Sus scrofa RALA, RAS like proto-oncogene A [I3LAJ6]

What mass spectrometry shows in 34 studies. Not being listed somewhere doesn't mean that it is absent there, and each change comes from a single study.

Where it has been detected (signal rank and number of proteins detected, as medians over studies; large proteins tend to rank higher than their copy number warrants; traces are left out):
  caudate nucleus; #500 of 5100 (1 study)
  oocytes; #300 of 1700 (1 study)
  anterior pituitary cells; #650 of 6400 (1 study)
  longissimus dorsi muscle; #600 of 5100 (1 study)
  cecum; #560 of 3500 (1 study)
  pancreatic ductal organoids; #860 of 8300 (1 study)
  proximal colon; #570 of 3500 (1 study)
  stomach pylorus; #700 of 3000 (1 study)
  kidney; #810 of 3300 (1 study)
  distal colon; #840 of 3200 (1 study)
  blood plasma; #480 of 1000 (1 study)
  lung; #1000 of 4600 (1 study)
  endometrium; #1100 of 5100 (1 study)
  lung; #1100 of 4200 (2 studies, 520 to 1600)
  pancreas; #1400 of 6500 (2 studies, 1000 to 1700)
  lung lower lobe; #980 of 3200 (1 study)
  right atrium; #1300 of 5200 (1 study)
  left atrium; #1300 of 5200 (1 study)
  right ventricle; #1300 of 5000 (1 study)
  lung upper lobe; #960 of 2900 (1 study)
  cerebral cortex; #1300 of 4600 (1 study)
  left ventricle; #1400 of 5000 (1 study)
  pituitary gland; #1700 of 6400 (1 study)
  heart left ventricle; #1300 of 3500 (1 study)
  sperm; #930 of 1500 (2 studies, 660 to 1200)
  sperm; #990 of 1700 (1 study)
  jejunum; #920 of 1300 (1 study)
  stomach fundus; #1300 of 2400 (1 study)
  ileum; #1600 of 3300 (1 study)
  IPEC-J2 cells (Sus scrofa with Salmonella enterica); #1300 of 2100 (1 study)
  granulosa cells; #2100 of 4300 (1 study)
  skeletal muscle; #1900 of 3000 (1 study)
  peripheral blood mononuclear cells; #1800 of 2800 (1 study)
  liver; #2700 of 5600 (1 study)

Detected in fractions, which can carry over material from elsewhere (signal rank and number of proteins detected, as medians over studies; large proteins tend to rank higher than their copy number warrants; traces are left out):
  milk, extracellular vesicles; #79 of 280 (1 study)
  gastric parietal cells, tubulovesicles; #250 of 2400 (1 study)
  seminal plasma, extracellular vesicles; #190 of 1500 (4 studies, 130 to 210)
  gastric parietal cells, stimulation-associated vesicles; #320 of 2400 (1 study)

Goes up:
  backfat of Ningxiang barrow pigs | 240 days vs 60 days of age | 1.7x (n=3)
  backfat of Ningxiang barrow pigs | 360 days vs 60 days of age | 1.4x (n=3)

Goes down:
  longissimus dorsi muscle of large-body Lijiang pigs | 6 months vs 0 months old, large-body Lijiang pigs | 1.5x (n=3)